Putative gamma-interferon inducible lysosomal thiol reductase (V5HBD3), Ixodes ricinus

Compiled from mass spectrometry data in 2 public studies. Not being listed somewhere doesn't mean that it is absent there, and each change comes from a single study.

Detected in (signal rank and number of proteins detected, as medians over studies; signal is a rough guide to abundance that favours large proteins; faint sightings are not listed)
• midgut: rank 560 of 940 (2 studies, 500 to 630)

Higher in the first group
• 3 days of feeding vs unfed, in midgut of adult female Ixodes ricinus ticks: 2.9x (n=3)

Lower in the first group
• fully fed vs unfed, in midgut of Ixodes ricinus nymphs: quantified only in unfed (n=3)